**Beta-1,4-galactosyltransferase 1 (B4galt1), Mus musculus**

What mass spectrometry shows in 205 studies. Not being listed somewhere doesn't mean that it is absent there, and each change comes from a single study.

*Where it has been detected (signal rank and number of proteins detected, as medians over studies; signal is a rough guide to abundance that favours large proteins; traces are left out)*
- ascites: no. 270 of 1500 (2 studies, 230 to 310)
- amniotic fluid: no. 170 of 530 (1 study)
- sublingual gland: no. 540 of 3900 (1 study)
- blood myeloid cells: no. 880 of 6000 (1 study)
- submandibular gland: no. 740 of 3900 (1 study)
- intestinal crypt (Paneth cell-enriched): no. 460 of 1000 (1 study)
- blood plasma: no. 460 of 960 (7 studies, 260 to 850)
- blood serum: no. 470 of 950 (2 studies, 450 to 500)
- osteoclasts: no. 1000 of 3500 (1 study)
- colon epithelial cells: no. 1400 of 5800 (4 studies, 790 to 2900)
- bronchoalveolar lavage fluid: no. 840 of 1900 (2 studies, 380 to 1300)
- small intestine epithelium: no. 1400 of 4900 (1 study)
- intestinal epithelial cells: no. 1800 of 7300 (1 study)
- Paneth cells (Mus musculus with Salmonella enterica): no. 1400 of 4600 (1 study)
- activated splenocytes: no. 1600 of 5000 (1 study)
- saliva: no. 1200 of 2700 (1 study)
- calvaria: no. 1600 of 4600 (1 study)
- Paneth cells: no. 1600 of 4600 (1 study)
- lacrimal gland: no. 930 of 1500 (1 study)
- gastric epithelial cells: no. 1600 of 4400 (1 study)
- cerebrospinal fluid: no. 1100 of 1900 (3 studies, 910 to 1300)
- colon epithelium (Mus musculus with Citrobacter rodentium): no. 2000 of 6300 (1 study)
- forearm bone: no. 2100 of 6400 (1 study)
- spinal cord macrophages: no. 2400 of 8400 (1 study)
- RAW264.7 cells: no. 2100 of 5700 (2 studies)
- pelvis: no. 2200 of 6100 (1 study)
- MEF cells: no. 2000 of 5100 (1 study)
- colon: no. 2600 of 8200 (4 studies, 120 to 3700)
- femur: no. 2300 of 6200 (1 study)
- testis: no. 2700 of 8900 (2 studies, 1100 to 4300)
- stomach: no. 2600 of 7700 (3 studies, 2300 to 2900)
- pancreas: no. 2500 of 7400 (2 studies, 2000 to 3000)
- intestine: no. 2500 of 6200 (2 studies, 2300 to 2600)
- bone marrow: no. 2700 of 7600 (2 studies, 2100 to 3400)
- J774A.1 cells: no. 2400 of 5900 (1 study)
- liver sinusoidal endothelial cells: no. 2600 of 6500 (1 study)
- Hoxb8-derived macrophages: no. 2300 of 5100 (2 studies, 2100 to 2500)
- synovial fluid cells: no. 1900 of 3100 (1 study)
- lineage-negative bone marrow cells: no. 2100 of 4000 (1 study)
- proximal colon: no. 2600 of 5900 (1 study)
- bone marrow neutrophils: no. 2200 of 4100 (2 studies, 1800 to 2600)
- pericytes: no. 2400 of 5000 (1 study)
- BMA3.1A7 cells: no. 2600 of 5500 (1 study)
- sperm: no. 2400 of 4700 (2 studies, 1500 to 3300)
- liver-recruited macrophages: no. 2400 of 4600 (1 study)
- immortalized bone marrow-derived macrophages: no. 2700 of 5700 (2 studies, 2400 to 2900)
- bone marrow-derived macrophages: no. 2800 of 6300 (6 studies, 2000 to 4400)
- CD4+ T cells: no. 3000 of 7100 (3 studies, 2100 to 4700)
- IMG microglial cells: no. 3200 of 7700 (2 studies, 3000 to 3400)
- induced regulatory T cells: no. 2200 of 3800 (1 study)
- preosteoclasts: no. 2700 of 5600 (1 study)
- hepatocytes: no. 3100 of 7100 (2 studies, 1600 to 4600)
- MIN6 cells: no. 3400 of 8300 (1 study)
- T-cell blasts: no. 2400 of 4100 (1 study)
- large intestine: no. 3200 of 7300 (1 study)
- immortalized macrophages: no. 2600 of 4900 (1 study)
- Neuro-2a cells: no. 3200 of 7200 (2 studies, 2800 to 3700)
- γδT17 cells: no. 3000 of 6100 (1 study)
- cardiomyocytes: no. 2800 of 5500 (1 study)
- embryonic fibroblasts: no. 3100 of 6700 (10 studies, middle half 2600 to 4000)
- distal colon: no. 3000 of 6000 (1 study)
- primary myoblasts: no. 3000 of 6000 (1 study)
- activated B cells: no. 3500 of 7800 (2 studies, 3000 to 4000)
- microglia: no. 3200 of 6300 (7 studies, 290 to 4600)
- kidney tubules: no. 3100 of 6100 (2 studies, 2800 to 3500)
- Hoxb8-derived neutrophils: no. 2600 of 3900 (1 study)
- fibroblasts: no. 3700 of 7900 (1 study)
- spleen: no. 3800 of 8200 (6 studies, 3300 to 4900)
- ileum: no. 3300 of 6100 (1 study)
- CD8+ T cells: no. 3600 of 7100 (9 studies, middle half 2500 to 4100)
- C2C12 cells: no. 3300 of 6100 (2 studies, 3200 to 3400)
- colon (Mus musculus with Citrobacter rodentium): no. 2900 of 4700 (1 study)
- heart: no. 3300 of 5800 (2 studies, 2200 to 4400)
- cultured microglia: no. 3600 of 7000 (1 study)
- AML cells: no. 3300 of 5600 (1 study)
- cecum: no. 2900 of 4200 (1 study)
- liver: no. 3600 of 6400 (28 studies, middle half 3000 to 4200)
- epididymal white adipose tissue: no. 3700 of 6700 (2 studies, 3500 to 4000)
- T cells: no. 4000 of 7400 (1 study)
- Th2 cells: no. 4000 of 7200 (2 studies, 3200 to 4700)
- thymus: no. 4200 of 7900 (2 studies, 4100 to 4300)
- leukemia stem cells: no. 3700 of 6100 (2 studies, 2000 to 5400)
- lung: no. 4100 of 7300 (8 studies, middle half 3800 to 4400)
- hepatoma cells: no. 4500 of 8600 (1 study)
- kidney: no. 4000 of 7100 (8 studies, middle half 3500 to 4500)
- Ba/F3 cells: no. 3400 of 4900 (1 study)
- cardiac outflow tract: no. 3900 of 6200 (1 study)
- brain endothelial cells: no. 4200 of 7200 (1 study)
- brown adipose tissue: no. 4400 of 7900 (1 study)
- gonadal white adipocytes: no. 4400 of 7600 (1 study)
- LLC cells: no. 3800 of 5500 (1 study)
- visceral adipose tissue: no. 4800 of 8700 (1 study)
- ovary: no. 4300 of 6900 (2 studies, 4100 to 4500)
- BV-2 cells: no. 4800 of 8100 (1 study)
- subcutaneous adipose tissue: no. 5000 of 8700 (1 study)
- cytotoxic T cells: no. 4400 of 6800 (3 studies, 3700 to 4500)
- embryonic stem cells: no. 4700 of 7300 (2 studies, 4000 to 5400)
- pancreatic islets: no. 5000 of 8400 (3 studies, 2700 to 5700)
- forebrain: no. 4800 of 7600 (1 study)
- ML-1 cells: no. 4700 of 7100 (1 study)
- lung fibroblasts: no. 4800 of 7100 (1 study)
- blood progenitor cells: no. 5100 of 8300 (1 study)
- kidney glomerulus: no. 5300 of 8800 (1 study)
- skeletal muscle: no. 5100 of 7500 (2 studies, 4200 to 5900)
- pluripotent stem cells: no. 4900 of 7000 (1 study)
- Hepa 1-6 cells: no. 5200 of 7800 (1 study)
- thoracic aorta: no. 5300 of 7900 (1 study)

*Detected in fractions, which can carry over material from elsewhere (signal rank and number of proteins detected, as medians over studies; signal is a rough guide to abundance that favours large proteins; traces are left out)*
- prostate organoids, culture medium: no. 83 of 310 (1 study)
- brain microvessels, microvascular fragments: no. 470 of 9100 (1 study)
- Melan-A cells, extracellular vesicles: no. 160 of 830 (1 study)
- reprogrammed hepatocytes, culture medium: no. 230 of 1700 (1 study)
- 8661 pancreatic cancer cells, culture medium: no. 320 of 2600 (1 study)
- embryonic fibroblasts, culture medium: no. 340 of 2200 (2 studies, 250 to 430)
- brain endothelial cells, culture medium: no. 330 of 2000 (1 study)
- pancreatic cancer cells, culture medium: no. 470 of 2800 (1 study)
- 9091 pancreatic cancer cells, culture medium: no. 810 of 2700 (1 study)
- brain endothelial cells, extracellular vesicles: no. 1200 of 4900 (1 study)
- C2C12 cells, cytoplasm: no. 1900 of 6900 (1 study)
- bone marrow, membranes: no. 2300 of 8500 (1 study)

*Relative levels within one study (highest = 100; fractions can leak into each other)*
- kidney 100, liver 98, brain 24
- bone marrow 100, stomach 95, spleen 68, large intestine 66, down to lung 34
- fractions of 4T1 cells: motile vesicles 100, 2800 g pellet 72, blebbisomes 19, large extracellular vesicles 19, down to small extracellular vesicles 17

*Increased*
- low-quality vs standard-quality feeder layer, medium at 6 h — conditioned medium of lethally irradiated mouse 3T3-J2 fibroblast feeder cells — 3.5× (n=3)
- low-quality vs standard-quality feeder layer, medium at 16 h — conditioned medium of lethally irradiated mouse 3T3-J2 fibroblast feeder cells — 4.8× (n=3)
- LPS + IL-4 stimulation vs naive — primary B cells from mouse lymph nodes, activated in culture — 12× (n=3)
- activated vs naive — primary B cells from mouse lymph nodes — 3.4× (n=3)
- LPS and IL-4 (24 h) vs naive — CD19+ B cells sorted from lymph nodes of adult C57BL/6 mice — 4.1× (n=3)
- TLR9 ligand added vs none, in wild-type B cells stimulated with anti-IgM and anti-CD40 — splenic CD23+ B cells from mice, purified and stimulated in vitro — 2× (n=4)
- TLR9 ligand added vs none, in Rock1 knockout B cells stimulated with anti-IgM and anti-CD40 — splenic CD23+ B cells from mice, purified and stimulated in vitro — 2.1× (n=4)
- anti-CD40 + IL-4 (40 h) vs naive — B cells purified from lymph nodes of adult C57BL/6 mice — 3× (n=3)
- anti-IgM (40 h) vs naive — B cells purified from lymph nodes of adult C57BL/6 mice — 1.7× (n=3)
- anti-IgM + anti-CD40 (40 h) vs naive — B cells purified from lymph nodes of adult C57BL/6 mice — 1.8× (n=3)
- anti-IgM + anti-CD40 + IL-4 (40 h) vs naive — B cells purified from lymph nodes of adult C57BL/6 mice — 2.5× (n=3)
- anti-IgM + IL-4 (40 h) vs naive — B cells purified from lymph nodes of adult C57BL/6 mice — 2.6× (n=3)
- Psme3 siRNA vs control luciferase siRNA — mouse C2C12 myoblast cells — 1.9× (n=2)
- CYLD-deficient vs wild-type, day 3 of reprogramming — mouse embryonic fibroblasts and early iPSC colonies during reprogramming with Yamanaka factors — 1.5× (n=3)
- day 4 neutrophils vs day 0 progenitors, control cells — neutrophils differentiated from mouse Hoxb8 cells for 4 days vs mouse Hoxb8 cell-derived progenitors, before differentiation — 5.6× (n=3)
- ischemia-reperfusion injury vs sham, both on methionine-deprived diet — kidney of male mice — 1.5× (n=3)
- SEKI melanoma xenograft cachexia vs tumour-free controls, females — liver of BALB/c nude mice — 1.3× (n=2)
- C26 tumour-bearing cachexia vs PBS control, both vehicle-treated — liver of adult male CD2F1 mice — 2.1× (n=4)
- bleomycin-induced fibrosis at day 28 vs healthy day 0 — lung tissue of mice — 2.4× (n=4)
- female vs male, in aged mice — tear fluid of C57BL/6 mice — 1.9× (n=9)
- proximal tubule megalin deletion vs Cre-negative control, before cardiac arrest and CPR — 24 h urine collections from adult LRP2(fl/fl);apoE-Cre mice — 8.1× (n=2)

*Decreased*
- trametinib plus nintedanib (3 days) vs untreated — secreted proteins in concentrated culture supernatant of mouse 9091 pancreatic cancer cells — 2× (n=3)
- trametinib plus nintedanib (7 days) vs untreated — secreted proteins in concentrated culture supernatant of mouse 9091 pancreatic cancer cells — 2.4× (n=3)
- day 15 vs day 13 — amniotic fluid of mouse fetuses — 1.8× (n=3)
- MYCi361 vs untreated, both activated — primary B cells from mouse lymph nodes — 1.8× (n=3)
- day 3 vs day 0 of reprogramming, CYLD-deficient — mouse embryonic fibroblasts and early iPSC colonies during reprogramming with Yamanaka factors — 1.8× (n=3)
- 48 h of epiblast-like cell induction vs untreated — mouse embryonic stem cells (E14TG2a) differentiated towards epiblast-like cells — 2.3× (n=4)
- 72 h of epiblast-like cell induction vs untreated — mouse embryonic stem cells (E14TG2a) differentiated towards epiblast-like cells — 2.8× (n=4)
- medium from Atg7 knockout adipocytes vs medium from wild type adipocytes, both on high-fat diet — medium conditioned for 24 h by gonadal white adipose tissue adipocytes from high-fat-diet-fed mice — 1.8× (n=4)
- Neisseria OMVs (50 µg/mL, 24 h) vs PBS — mouse macrophages in culture — 1.7× (n=3)
- Tmed6 knockdown vs control — mouse MIN6 pancreatic beta-cells — 1.6× (n=4)
- BB94 vs DMSO — conditioned medium of cultured pancreatic cancer cells derived from KPCP mouse tumors — 1.5× (n=3)

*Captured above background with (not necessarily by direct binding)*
- hydroxylamine-treated vs no-hydroxylamine control, untreated cells — acyl-biotin exchange pull-downs from immortalized mouse bone marrow-derived macrophages — quantified only in untreated HA+ (n=3)
- hydroxylamine-treated vs no-hydroxylamine control, LPS-stimulated cells — acyl-biotin exchange pull-downs from immortalized mouse bone marrow-derived macrophages — quantified only in LPS HA+ (n=3)
- LysoTag (L+) lysosome IP vs control (L-) IP — lysosome immunoprecipitates from liver of adult mice — 39× (n=3)

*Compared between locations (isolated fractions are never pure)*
- MoVes vs small EVs — extracellular vesicles from mouse 4T1 breast cancer cells — 6.7× higher (n=3)
- MoVes vs large EVs — extracellular vesicles from mouse 4T1 breast cancer cells — 4.5× higher (n=3)
- brain capillary fraction vs whole brain lysate — Mus musculus — quantified only in brain capillaries (n=4)
- cTECs vs mTECs — Mus musculus — 1.3× lower (n=3)
- villi vs crypts, both pair-fed — Mus musculus — 2.4× lower (n=7)
- kidney vs brain — Mus musculus — 4.1× higher (n=2)
- liver vs brain — Mus musculus — 4.1× higher (n=2)
- exosomes vs parental cell lysate — Mus musculus T-cell blasts — 5.6× higher (n=3)

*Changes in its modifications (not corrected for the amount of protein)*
- S100 O-GalNAc glycosylation (P15535): Galnt3 knockout vs wild type — submandibular gland of six-month-old female mice — 64× lower (n=2)
- S101 O-GalNAc glycosylation (P15535): Galnt3 knockout vs wild type — submandibular gland of six-month-old female mice — 1.8× lower (n=2)
- S101 O-GalNAc glycosylation (P15535): Galnt3 knockout vs wild type — submandibular gland of six-month-old male mice — 3.7× lower (n=2)